Title: Protein abundance in whole cells of the thermophilic fungus Chaetomium thermophilum (1 to 357 of 5006)

Chaetomium thermophilum is a filamentous fungus that grows best at 50–55 °C, which makes it a model for how eukaryotic cells work at high temperature. Whole cells were analysed by label-free mass spectrometry. Cultures grown at the normal temperature and cultures under cold stress were pooled, so the ranking shows the general makeup of the cells rather than either condition.

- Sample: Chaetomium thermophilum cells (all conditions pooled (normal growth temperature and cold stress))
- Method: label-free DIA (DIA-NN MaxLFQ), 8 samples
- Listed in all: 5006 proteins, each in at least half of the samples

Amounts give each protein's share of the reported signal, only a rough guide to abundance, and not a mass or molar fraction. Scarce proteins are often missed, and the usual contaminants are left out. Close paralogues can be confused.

1. Elongation factor 1-alpha (CTHT_0012210) | 3.5%
2. Glyceraldehyde-3-phosphate dehydrogenase (CTHT_0004880) | 2.4%
3. Enolase (CTHT_0067300) | 0.98%
4. Elongation factor 2 (CTHT_0033570) | 0.8%
5. Malate dehydrogenase (CTHT_0032190) | 0.77%
6. 40S ribosomal protein S17-like protein (CTHT_0037790) | 0.69%
7. Nucleoside diphosphate kinase (CTHT_0064950) | 0.65%
8. 60S ribosomal protein L4-like protein (CTHT_0061540) | 0.63%
9. Ribosomal protein L18-like protein (CTHT_0045230) | 0.62%
10. Heat shock protein hsp90-like protein (CTHT_0068330) | 0.58%
11. Putative carbohydrate binding protein (CTHT_0019080) | 0.57%
12. Peptidyl-prolyl cis-trans isomerase (CTHT_0055370) | 0.56%
13. 60S acidic ribosomal protein P2-like protein (CTHT_0009060) | 0.56%
14. 40S ribosomal protein S7 (CTHT_0021240) | 0.56%
15. Mitochondrial heat shock protein 60-like protein (CTHT_0006080) | 0.55%
16. inositol-3-phosphate synthase (CTHT_0052500) | 0.55%
17. ATP synthase subunit alpha (CTHT_0073120) | 0.54%
18. ATP synthase subunit beta (CTHT_0006240) | 0.54%
19. 60S ribosomal protein L26-like protein (CTHT_0007360) | 0.53%
20. Elongation factor 1-beta (CTHT_0047780) | 0.52%
21. 40S ribosomal protein S3 (CTHT_0026360) | 0.5%
22. 60S ribosomal protein l7-like protein (CTHT_0071220) | 0.49%
23. Heat shock protein 70-like protein (CTHT_0007430) | 0.48%
24. SH3b domain-containing protein (CTHT_0004310) | 0.48%
25. 40S ribosomal protein S20-like protein (CTHT_0020000) | 0.47%
26. Putative mitochondrial peroxiredoxin prx1 protein (CTHT_0047710) | 0.47%
27. Actin (CTHT_0062070) | 0.46%
28. 40S ribosomal protein S8 (CTHT_0005360) | 0.46%
29. 40S ribosomal protein s5-like protein (CTHT_0015350) | 0.45%
30. 60S ribosomal protein L20 (CTHT_0056900) | 0.45%
31. 60S ribosomal protein L25-like protein (CTHT_0023650) | 0.45%
32. ATP citrate synthase (CTHT_0015950) | 0.41%
33. Transaldolase (CTHT_0013420) | 0.41%
34. 60S ribosomal protein L14-like protein (CTHT_0014490) | 0.4%
35. ATP citrate synthase (CTHT_0015970) | 0.38%
36. 60S ribosomal protein l21-like protein (CTHT_0011760) | 0.38%
37. Putative ribosomal protein (CTHT_0026460) | 0.38%
38. Inorganic pyrophosphatase (CTHT_0054290) | 0.36%
39. 60S ribosomal protein L13 (CTHT_0045000) | 0.35%
40. ADP/ATP translocase (CTHT_0015330) | 0.35%
41. Elongation factor 1-gamma-like protein (CTHT_0067860) | 0.35%
42. 40S ribosomal protein S6 (CTHT_0005340) | 0.35%
43. Argininosuccinate synthase (CTHT_0016030) | 0.34%
44. Small ribosomal subunit protein uS2 (RPS0) | 0.34%
45. Citrate synthase (CTHT_0008530) | 0.34%
46. Large ribosomal subunit protein uL22 (CTHT_0067970) | 0.33%
47. Nascent polypeptide-associated complex subunit alpha (CTHT_0014480) | 0.32%
48. 60S ribosomal protein L10-like protein (CTHT_0063830) | 0.32%
49. Peroxidase (CTHT_0054130) | 0.31%
50. 40S ribosomal protein S14-like protein (CTHT_0071230) | 0.31%
51. Nascent polypeptide-associated complex subunit beta (CTHT_0014390) | 0.3%
52. 60S acidic ribosomal protein P0 (CTHT_0067070) | 0.3%
53. 60S ribosomal protein L27 (CTHT_0002720) | 0.3%
54. 40S ribosomal protein S16-like protein (CTHT_0054540) | 0.29%
55. 60S ribosomal protein L22-like protein (CTHT_0052850) | 0.29%
56. Tubulin beta chain (CTHT_0041050) | 0.29%
57. 60S ribosomal protein L8 (CTHT_0042550) | 0.29%
58. Translationally-controlled tumor protein homolog (CTHT_0070020) | 0.29%
59. 5-methyltetrahydropteroyltriglutamate--homocysteine S-methyltransferase (CTHT_0023250) | 0.28%
60. Ribosomal protein s27-like protein (CTHT_0014630) | 0.28%
61. 14-3-3 domain-containing protein (CTHT_0054160) | 0.28%
62. Putative 14-3-3 protein (CTHT_0054410) | 0.28%
63. Large ribosomal subunit protein P1 (CTHT_0063710) | 0.28%
64. Small ribosomal subunit protein eS1 (RPS1) | 0.28%
65. Eukaryotic translation initiation factor 5A (CTHT_0029800) | 0.27%
66. ATP-dependent RNA helicase eIF4A (CTHT_0067210) | 0.27%
67. Large ribosomal subunit protein uL5 (HT_0072970) | 0.26%
68. Hyaluronan/mRNA-binding protein domain-containing protein (CTHT_0022330) | 0.26%
69. 40S ribosomal protein S4 (CTHT_0012920) | 0.25%
70. Ketol-acid reductoisomerase, mitochondrial (CTHT_0051680) | 0.25%
71. 60S ribosomal protein l9-like protein (CTHT_0009740) | 0.25%
72. Large ribosomal subunit protein uL18 (HT_0063640) | 0.25%
73. Ribosomal protein l34-like protein (CTHT_0071430) | 0.25%
74. 40S ribosomal protein S13-like protein (CTHT_0003530) | 0.25%
75. Malate dehydrogenase (CTHT_0070260) | 0.25%
76. Putative 60S ribosomal protein (CTHT_0059140) | 0.25%
77. Aconitate hydratase, mitochondrial (CTHT_0048840) | 0.25%
78. 60S ribosomal protein L12-like protein (CTHT_0066380) | 0.25%
79. Fructose-bisphosphate aldolase (CTHT_0050360) | 0.25%
80. T-complex protein 1 subunit theta-like protein (CTHT_0026160) | 0.24%
81. Citrate synthase (CTHT_0010810) | 0.24%
82. Putative bifunctional purine biosynthetic protein (CTHT_0070180) | 0.24%
83. Small ribosomal subunit protein uS5 (CTHT_0047910) | 0.23%
84. 40S ribosomal protein S25 (CTHT_0015340) | 0.23%
85. Putative 60S ribosomal protein (CTHT_0070250) | 0.23%
86. 60S ribosomal protein L24-like protein (CTHT_0014380) | 0.23%
87. 40S ribosomal protein s9-like protein (CTHT_0011770) | 0.23%
88. Dolichyl-diphosphooligosaccharide--protein glycosyltransferase subunit STT3 (CTHT_0009650) | 0.23%
89. GTP-binding nuclear protein (CTHT_0053970) | 0.22%
90. Ribosome-associated molecular chaperone SSB1 (SSB1) | 0.22%
91. 40S ribosomal protein S19-like protein (CTHT_0071200) | 0.22%
92. 60S ribosomal protein L32-like protein (CTHT_0027000) | 0.22%
93. Ribosomal protein L19 (CTHT_0047080) | 0.22%
94. UNC-45/Cro1/She4 central domain-containing protein (CTHT_0004450) | 0.22%
95. Tubulin alpha chain (CTHT_0015250) | 0.22%
96. 40S ribosomal protein s10-like protein (CTHT_0002610) | 0.22%
97. GMP synthase [glutamine-hydrolyzing] (CTHT_0036600) | 0.22%
98. Ribosomal protein (CTHT_0023560) | 0.21%
99. Phosphoglycerate kinase (CTHT_0037370) | 0.21%
100. Elongation factor Tu (CTHT_0065730) | 0.21%
101. Large ribosomal subunit protein uL3 (CTHT_0004490) | 0.21%
102. 60S ribosomal protein L36 (CTHT_0054170) | 0.2%
103. Small ribosomal subunit protein eS24 (CTHT_0041970.2) | 0.2%
104. 40S ribosomal protein S22-like protein (CTHT_0070090) | 0.2%
105. glutaminase (CTHT_0037180) | 0.2%
106. 3-hydroxybutyryl-CoA dehydrogenase-like protein (CTHT_0029120) | 0.2%
107. Globin-sensor domain-containing protein (CTHT_0003760) | 0.19%
108. 60S ribosomal protein L2-like protein (CTHT_0023090) | 0.19%
109. 60S ribosomal protein L6 (CTHT_0009640) | 0.19%
110. 60S ribosomal protein L16-like protein (CTHT_0068840) | 0.19%
111. homocitrate synthase (CTHT_0044760) | 0.19%
112. 40S ribosomal protein s15-like protein (CTHT_0009120) | 0.19%
113. Large ribosomal subunit protein uL15 (CTHT_0067510) | 0.19%
114. 40S ribosomal protein S28-like protein (CTHT_0046470) | 0.19%
115. Branched-chain-amino-acid aminotransferase (CTHT_0062930) | 0.19%
116. Aspartate aminotransferase (CTHT_0000600) | 0.19%
117. 60S ribosomal protein l23-like protein (CTHT_0074440) | 0.18%
118. 40S ribosomal protein S26 (CTHT_0018830) | 0.18%
119. RRM domain-containing protein (CTHT_0034440) | 0.18%
120. Saccharopine dehydrogenase [NAD(+), L-lysine-forming] (CTHT_0060440) | 0.17%
121. Synaptobrevin homolog YKT6 (CTHT_0026260) | 0.17%
122. Putative mitochondrial 10 kDa heat shock protein (CTHT_0031390) | 0.17%
123. Uncharacterized protein (CTHT_0031770) | 0.17%
124. Transketolase (CTHT_0066780) | 0.17%
125. S-adenosylmethionine synthase (CTHT_0009260) | 0.17%
126. RNA polymerase II-associated protein (CTHT_0070840) | 0.17%
127. Putative guanine nucleotide-binding protein (CTHT_0047160) | 0.17%
128. Histone H2B (CTHT_0048210) | 0.17%
129. 40S ribosomal protein S12 (CTHT_0070080) | 0.17%
130. Uncharacterized protein (CTHT_0055470) | 0.17%
131. coproporphyrinogen oxidase (CTHT_0005000) | 0.16%
132. 40S ribosomal protein S27a-like protein (CTHT_0018840) | 0.16%
133. Triosephosphate isomerase (CTHT_0025650) | 0.16%
134. Single-stranded DNA-binding protein (CTHT_0025560) | 0.16%
135. Superoxide dismutase [Cu-Zn] (CTHT_0013440) | 0.16%
136. O-acetylhomoserine aminocarboxypropyltransferase (CTHT_0008580) | 0.16%
137. 2-methylcitrate dehydratase-like protein (CTHT_0013170) | 0.16%
138. Phosphoglucomutase (CTHT_0010310) | 0.16%
139. Glutamate pyruvate transaminase (CTHT_0044020) | 0.15%
140. Short/branched chain specific acyl-CoA dehydrogenase, mitochondrial (CTHT_0037110) | 0.15%
141. 60S ribosomal protein l30-like protein (CTHT_0063820) | 0.14%
142. Spermidine synthase-like protein (CTHT_0062570) | 0.14%
143. glutamate-5-semialdehyde dehydrogenase (CTHT_0051500) | 0.14%
144. Phosphoketolase-like protein (CTHT_0017250) | 0.14%
145. 40S ribosomal protein S11-like protein (CTHT_0060290) | 0.14%
146. Mitochondrial outer membrane protein porin (CTHT_0063120) | 0.14%
147. acetyl-CoA C-acetyltransferase (CTHT_0054890) | 0.13%
148. Ribosomal protein L15 (CTHT_0002100) | 0.13%
149. Pyruvate kinase (CTHT_0017880) | 0.13%
150. Valine--tRNA ligase, mitochondrial (CTHT_0011860) | 0.13%
151. Putative tropomyosin protein (CTHT_0027890) | 0.13%
152. 40S ribosomal protein S21-like protein (CTHT_0074200) | 0.13%
153. Tubulin alpha chain (CTHT_0073290) | 0.13%
154. Aminopeptidase (CTHT_0067310) | 0.13%
155. SH3b domain-containing protein (CTHT_0064900) | 0.13%
156. Adenosylhomocysteinase (CTHT_0031560) | 0.13%
157. Pyruvate dehydrogenase E1 component subunit beta, mitochondrial (CTHT_0006350) | 0.13%
158. Putative 40S ribosomal protein (CTHT_0018890) | 0.12%
159. 6-phosphogluconate dehydrogenase, decarboxylating (CTHT_0060270) | 0.12%
160. Glutamyl-tRNA(Gln) amidotransferase subunit B, mitochondrial (CTHT_0000490) | 0.12%
161. Ribosomal protein L37 (CTHT_0011850) | 0.12%
162. Putative nucleosome assembly protein (CTHT_0028090) | 0.12%
163. Amidohydrolase-related domain-containing protein (CTHT_0019320) | 0.12%
164. 60S ribosomal protein l33-like protein (CTHT_0057640) | 0.12%
165. Uracil-DNA glycosylase (UNG1) | 0.12%
166. Carbamoyl phosphate synthase arginine-specific large chain, mitochondrial (CTHT_0009410) | 0.12%
167. Glutamate dehydrogenase (CTHT_0027970) | 0.11%
168. 26S protease subunit RPT4 (26S protease subunit SUG2)-like protein (CTHT_0003750) | 0.11%
169. Acetyl-CoA hydrolase (CTHT_0015140) | 0.11%
170. Ran-specific GTPase-activating protein 1-like protein (CTHT_0026550) | 0.11%
171. Putative suppressor of glycerol defect protein (CTHT_0048600) | 0.11%
172. 60S ribosomal protein L43-like protein (CTHT_0026110) | 0.11%
173. Endocytosis protein 3 (CTHT_0038390) | 0.11%
174. ADP-ribosylation factor (CTHT_0058060) | 0.11%
175. Cofilin (CTHT_0006070) | 0.11%
176. Putative cell division control protein (CTHT_0027280) | 0.11%
177. Isocitrate dehydrogenase [NADP] (CTHT_0046180) | 0.11%
178. Heterokaryon incompatibility protein HET-C-like protein (CTHT_0006940) | 0.1%
179. Histone H2A (CTHT_0048200) | 0.1%
180. Elongation factor 3 (CTHT_0030910) | 0.1%
181. Phospho-2-dehydro-3-deoxyheptonate aldolase (CTHT_0058840) | 0.1%
182. UTP--glucose-1-phosphate uridylyltransferase (CTHT_0053750) | 0.1%
183. Trehalose synthase-like protein (CTHT_0019540) | 0.1%
184. Isovaleryl-CoA dehydrogenase-like protein (CTHT_0013310) | 0.1%
185. fumarate hydratase (CTHT_0012530) | 0.1%
186. Methyltransferase-like protein (CTHT_0029030) | 0.1%
187. Putative mitochondrial phosphate carrier protein (CTHT_0005820) | 0.1%
188. Putative fatty acid binding protein (CTHT_0038410) | 0.1%
189. mitochondrial processing peptidase (CTHT_0055060) | 0.1%
190. Lariat debranching enzyme C-terminal domain-containing protein (CTHT_0006420) | 0.1%
191. Uncharacterized protein (CTHT_0017340) | 0.1%
192. Dihydrolipoyllysine-residue acetyltransferase component of pyruvate dehydrogenase complex, mitochondrial (CTHT_0032020) | 0.1%
193. Calmodulin (CTHT_0067840) | 0.099%
194. Transferase-like protein (CTHT_0021630) | 0.096%
195. peptidylprolyl isomerase (CTHT_0046150) | 0.094%
196. Phospho-2-dehydro-3-deoxyheptonate aldolase (CTHT_0059500) | 0.094%
197. Methyltransferase-like protein (CTHT_0072220) | 0.094%
198. Protein disulfide-isomerase (CTHT_0067360) | 0.092%
199. Fatty acid synthase subunit beta (CTHT_0037750) | 0.091%
200. 60S ribosomal protein L38-like protein (CTHT_0065470) | 0.091%
201. 40S ribosomal protein s23-like protein (CTHT_0005070) | 0.09%
202. Uncharacterized protein (CTHT_0048350) | 0.09%
203. Cystathionine beta-synthase (CTHT_0022050) | 0.09%
204. Pyruvate carboxylase (CTHT_0073000) | 0.089%
205. Nuclear transport factor 2 (CTHT_0042790) | 0.089%
206. NADP-dependent oxidoreductase domain-containing protein (CTHT_0073980) | 0.088%
207. Probable electron transfer flavoprotein subunit alpha (CTHT_0034170) | 0.088%
208. Cytochrome b-c1 complex subunit Rieske, mitochondrial (CTHT_0036520) | 0.088%
209. Plasma membrane ATPase (CTHT_0008510) | 0.088%
210. Clathrin heavy chain (CTHT_0072960) | 0.087%
211. Septin-like protein (CTHT_0032480) | 0.087%
212. Cytochrome c (CTHT_0002850) | 0.087%
213. Profilin (CTHT_0032700) | 0.086%
214. ATP synthase subunit 4 (CTHT_0003360) | 0.086%
215. Leucine rich repeat domain-containing protein (CTHT_0069340) | 0.086%
216. NAD-specific glutamate dehydrogenase (CTHT_0027020) | 0.086%
217. Uncharacterized protein (CTHT_0053570) | 0.085%
218. Dienelactone hydrolase domain-containing protein (CTHT_0013300) | 0.085%
219. Phosphoacetylglucosamine mutase (CTHT_0052760) | 0.085%
220. Putative heat shock protein (CTHT_0042100) | 0.085%
221. Putative curved DNA-binding protein (CTHT_0023380) | 0.084%
222. Nudix hydrolase domain-containing protein (CTHT_0033940) | 0.083%
223. Nicotinate-nucleotide pyrophosphorylase [carboxylating] (CTHT_0014810) | 0.083%
224. Inosine-5'-monophosphate dehydrogenase (CTHT_0060430) | 0.082%
225. Succinate--CoA ligase [ADP-forming] subunit beta, mitochondrial (CTHT_0005390) | 0.082%
226. Probable enoyl-CoA hydratase, mitochondrial (CTHT_0070770) | 0.082%
227. SUI1 domain-containing protein (CTHT_0011990) | 0.082%
228. Isocitrate dehydrogenase [NAD] subunit 2, mitochondrial (CTHT_0033640) | 0.082%
229. Cytochrome b-c1 complex subunit 2, mitochondrial (CTHT_0007240) | 0.081%
230. acetyl-CoA C-acetyltransferase (CTHT_0034340) | 0.081%
231. Putative transporter protein (CTHT_0019260) | 0.08%
232. Pyrimidine-specific carbamoyl phosphate synthase-aspartate carbamoyl transferase (CTHT_0032600) | 0.08%
233. ATP synthase subunit gamma (CTHT_0057740) | 0.08%
234. Vesicular-fusion protein sec17-like protein (CTHT_0008760) | 0.079%
235. 2,3-bisphosphoglycerate-independent phosphoglycerate mutase (CTHT_0016420) | 0.078%
236. 2-isopropylmalate synthase (CTHT_0012270) | 0.078%
237. Isocitrate dehydrogenase [NAD] subunit 1, mitochondrial (CTHT_0055800) | 0.077%
238. Protein CMS1 (CSM1) | 0.077%
239. pyridoxal 5'-phosphate synthase (glutamine hydrolyzing) (CTHT_0037170) | 0.076%
240. GTP-binding protein (CTHT_0032610) | 0.076%
241. Clustered mitochondria protein homolog (CLU1) | 0.075%
242. Putative heat shock protein (CTHT_0008010) | 0.074%
243. L-arabinitol 4-dehydrogenase (CTHT_0073860) | 0.074%
244. Putative tRNA-binding protein (CTHT_0035530) | 0.074%
245. Glucose-6-phosphate isomerase (CTHT_0035120) | 0.074%
246. Branched-chain amino acid aminotransferase-like protein (CTHT_0055720) | 0.074%
247. Inhibitor I9 domain-containing protein (CTHT_0030080) | 0.074%
248. Kynurenine formamidase (CTHT_0015770) | 0.074%
249. Saccharopine dehydrogenase [NADP(+), L-glutamate-forming] (CTHT_0065790) | 0.073%
250. 2-(3-amino-3-carboxypropyl)histidine synthase subunit 1 (CTHT_0005330) | 0.072%
251. leucine--tRNA ligase (CTHT_0015400) | 0.072%
252. L-glutamate gamma-semialdehyde dehydrogenase (CTHT_0060010) | 0.072%
253. quinol--cytochrome-c reductase (CTHT_0059510) | 0.071%
254. Serine hydroxymethyltransferase (CTHT_0016310) | 0.071%
255. peptidylprolyl isomerase (CTHT_0068320) | 0.071%
256. LysM domain-containing protein (CTHT_0025200) | 0.071%
257. Uncharacterized protein (CTHT_0029880) | 0.071%
258. Non-histone chromosomal protein 6 (CTHT_0010300) | 0.071%
259. Tryptophan synthase (CTHT_0000630) | 0.07%
260. Putative DNA repair protein (CTHT_0071680) | 0.07%
261. Obg-like ATPase 1 (CTHT_0053310) | 0.069%
262. Mitochondrial carrier protein (CTHT_0007260) | 0.069%
263. Dihydrolipoamide dehydrogenase (CTHT_0048590) | 0.069%
264. Xanthine phosphoribosyltransferase-like protein (CTHT_0044900) | 0.069%
265. Putative actin cross-linking protein (CTHT_0070720) | 0.069%
266. Polyadenylate-binding protein (CTHT_0042990) | 0.069%
267. Eukaryotic translation initiation factor 5-like protein (CTHT_0024540) | 0.068%
268. Adenylosuccinate lyase (CTHT_0024020) | 0.068%
269. Indoleamine 2,3-dioxygenase-like protein (CTHT_0051700) | 0.068%
270. Succinate--CoA ligase [ADP-forming] subunit alpha, mitochondrial (CTHT_0068800) | 0.068%
271. Eukaryotic translation initiation factor 3 subunit H (CTHT_0031570) | 0.068%
272. Uncharacterized protein (CTHT_0043130) | 0.067%
273. 60S ribosomal protein L44-like protein (CTHT_0055350) | 0.066%
274. DJ-1/PfpI domain-containing protein (CTHT_0033250) | 0.066%
275. Acetolactate synthase (CTHT_0031330) | 0.066%
276. Putative woronin body protein (CTHT_0014000) | 0.066%
277. Putative nitroreductase family protein (CTHT_0068060) | 0.065%
278. Nucleolar protein 58 (CTHT_0006520) | 0.065%
279. 4-hydroxyphenylpyruvate dioxygenase (CTHT_0002700) | 0.065%
280. Repressor of RNA polymerase III transcription MAF1 (CTHT_0050980) | 0.064%
281. 2-oxoglutarate reductase (CTHT_0028080) | 0.064%
282. Endoplasmic reticulum chaperone BiP (CTHT_0044200) | 0.064%
283. NAD(P)H-dependent D-xylose reductase-like protein (CTHT_0056950) | 0.064%
284. methylmalonate-semialdehyde dehydrogenase (CoA acylating) (CTHT_0053600) | 0.064%
285. Uncharacterized protein (CTHT_0052940) | 0.063%
286. Putative NOC2 family protein (CTHT_0059020) | 0.063%
287. Septin-type G domain-containing protein (CTHT_0011000) | 0.062%
288. Probable lysine--tRNA ligase, cytoplasmic (CTHT_0044380) | 0.062%
289. Casein kinase II subunit alpha (CTHT_0060510) | 0.062%
290. Probable dipeptidyl-aminopeptidase B (CTHT_0073090) | 0.062%
291. Cysteine synthase 1 (CTHT_0069910) | 0.062%
292. Branched-chain-amino-acid aminotransferase (CTHT_0042870) | 0.061%
293. Pyruvate dehydrogenase E1 component subunit alpha, mitochondrial (CTHT_0069820) | 0.061%
294. Putative mitotic spindle checkpoint component mad2 protein (CTHT_0047400) | 0.061%
295. Guanylate kinase (CTHT_0035690) | 0.061%
296. FK506-binding protein 4 (FPR4) | 0.061%
297. S-(hydroxymethyl)glutathione dehydrogenase (CTHT_0052630) | 0.061%
298. Importin subunit alpha (CTHT_0052900) | 0.061%
299. ATP-dependent RNA helicase (CTHT_0033080) | 0.061%
300. dihydrolipoyllysine-residue succinyltransferase (CTHT_0048180) | 0.061%
301. Phospho-2-dehydro-3-deoxyheptonate aldolase (CTHT_0044960) | 0.061%
302. proline--tRNA ligase (CTHT_0036140) | 0.061%
303. N-acetylmuramoyl-L-alanine amidase (CTHT_0004320) | 0.06%
304. Carbon-sulfur lyase-like protein (CTHT_0051380) | 0.06%
305. Mitochondrial-processing peptidase subunit alpha (CTHT_0026780) | 0.06%
306. Eukaryotic translation initiation factor 3 subunit B (PRT1) | 0.06%
307. glycine--tRNA ligase (CTHT_0023340) | 0.06%
308. Ornithine carbamoyltransferase, mitochondrial (CTHT_0008700) | 0.06%
309. Actin-related protein (CTHT_0007280) | 0.06%
310. Ubiquitin-protein ligase-like protein (CTHT_0054870) | 0.06%
311. Acyl carrier protein (CTHT_0050230) | 0.059%
312. glutamine--fructose-6-phosphate transaminase (isomerizing) (CTHT_0003740) | 0.059%
313. Putative chaperone binding protein (CTHT_0043630) | 0.059%
314. Tyrosine--tRNA ligase (CTHT_0045260) | 0.059%
315. Hyaluronan/mRNA-binding protein domain-containing protein (CTHT_0063180) | 0.059%
316. PH domain-containing protein (CTHT_0043960) | 0.059%
317. AP-1 complex subunit gamma (CTHT_0067850) | 0.058%
318. DNA topoisomerase 2 (CTHT_0038710) | 0.058%
319. Adenylosuccinate synthetase (CTHT_0026290) | 0.058%
320. Putative bifunctional purine biosynthesis protein (CTHT_0057880) | 0.058%
321. ATP synthase subunit d, mitochondrial (CTHT_0014470) | 0.058%
322. Carboxylic ester hydrolase (CTHT_0002330) | 0.058%
323. Rab GDP dissociation inhibitor (CTHT_0029670) | 0.058%
324. Uncharacterized protein (CTHT_0001040) | 0.058%
325. Putative carbohydrate binding protein (CTHT_0054770) | 0.058%
326. Formate dehydrogenase (FDH) | 0.057%
327. Formyltetrahydrofolate deformylase-like protein (CTHT_0010500) | 0.057%
328. Histone H4 (CTHT_0002990) | 0.056%
329. Uncharacterized protein (CTHT_0059590) | 0.056%
330. acetylornithine transaminase (CTHT_0015760) | 0.056%
331. Nucleosome assembly protein (CTHT_0061330) | 0.056%
332. Dipeptidyl peptidase 3 (CTHT_0009590) | 0.056%
333. 2-nitropropane dioxygenase-like protein (CTHT_0038630) | 0.055%
334. Dihydrolipoamide acetyltransferase component of pyruvate dehydrogenase complex (CTHT_0009610) | 0.055%
335. Putative heat shock protein (CTHT_0055270) | 0.054%
336. Putative high mobility group protein (CTHT_0060550) | 0.054%
337. ATP synthase subunit delta, mitochondrial (CTHT_0024170) | 0.054%
338. Arginase (CTHT_0049080) | 0.054%
339. Aminomethyltransferase (CTHT_0009890) | 0.054%
340. Large ribosomal subunit protein uL11m (CTHT_0031410) | 0.054%
341. Cytochrome c oxidase subunit 6, mitochondrial (CTHT_0028390) | 0.053%
342. Putative Co-chaperone protein (CTHT_0005590) | 0.053%
343. 6-phosphogluconate dehydrogenase NADP-binding domain-containing protein (CTHT_0032980) | 0.053%
344. Aspartate-semialdehyde dehydrogenase (CTHT_0014710) | 0.052%
345. Glycine cleavage system H protein (CTHT_0027810) | 0.052%
346. Small glutamine-rich tetratricopeptide repeat-containing protein 2-like protein (CTHT_0031300) | 0.052%
347. alcohol dehydrogenase (NADP(+)) (CTHT_0000590) | 0.052%
348. CRAL-TRIO domain-containing protein (CTHT_0016350) | 0.052%
349. 60S ribosome subunit biogenesis protein NIP7 (CTHT_0022410) | 0.052%
350. Glutathione reductase (CTHT_0001910) | 0.052%
351. Hsp90 chaperone protein kinase-targeting subunit (CTHT_0026190) | 0.051%
352. homoisocitrate dehydrogenase (CTHT_0055150) | 0.051%
353. peptidylprolyl isomerase (CTHT_0030680) | 0.051%
354. Lysine decarboxylase-like protein (CTHT_0028220) | 0.051%
355. Mitochondrial protein import protein mas5-like protein (CTHT_0067190) | 0.051%
356. Fatty acid synthase subunit alpha (CTHT_0037740) | 0.051%
357. 2-oxoglutarate dehydrogenase, mitochondrial (CTHT_0001270) | 0.05%

Translation elongation factors (EF1-alpha, EF2, EF1-beta and EF1-gamma) and many proteins of both ribosomal subunits are among the most abundant, together with glycolytic enzymes such as glyceraldehyde-3-phosphate dehydrogenase and enolase. A mitochondrial HSP60-like chaperone, ATP synthase subunits and Krebs-cycle enzymes such as malate dehydrogenase and citrate synthase are also near the top. Because the two growth temperatures are pooled, any protein that shifts with cold stress is shown at an averaged level.